# Sperm-egg fusion protein Juno (Izumo1r), Mus musculus

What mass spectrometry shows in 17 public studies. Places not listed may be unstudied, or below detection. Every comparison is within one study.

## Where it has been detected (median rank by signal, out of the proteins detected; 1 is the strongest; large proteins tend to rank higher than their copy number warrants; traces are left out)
full-grown oocytes: rank 450 of 2200 (1 study)
oocytes: rank 1600 of 3600 (2 studies, 780 to 2500)
T cells: rank 1800 of 4000 (1 study)
MII oocytes: rank 1900 of 3800 (4 studies, 360 to 3500)
Th2 cells: rank 3200 of 7200 (1 study)
germinal vesicle oocytes: rank 2500 of 3800 (2 studies, 880 to 4000)
CD4+ T cells: rank 3200 of 6100 (5 studies, 3000 to 5400)
lymph node T cells: rank 3600 of 7000 (1 study)

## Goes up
postnatal day 5 vs day 2 — oocytes isolated from mouse ovaries — 11x (n=6)
postnatal day 10 vs day 5 — oocytes isolated from mouse ovaries — 4.3x (n=6)
postnatal day 15 vs day 10 — oocytes isolated from mouse ovaries — 3.1x (n=6)
postnatal day 21 vs day 15 — oocytes isolated from mouse ovaries — 1.8x (n=6)

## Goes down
blastocyst vs full-grown oocyte — blastocysts from C57BL/6J female x PWK/PhJ male mice, cultured in vitro from 8-cell embryos vs full-grown oocytes of C57BL/6J female mice — quantified only in Full-grown oocyte (n=2)
untreated culture for 12 h vs 0 h — cultured early preimplantation embryos of mice — 2.7x (n=2)
late 1-cell embryo vs MII oocyte — mouse oocytes and preimplantation embryos — 7.3x (n=3)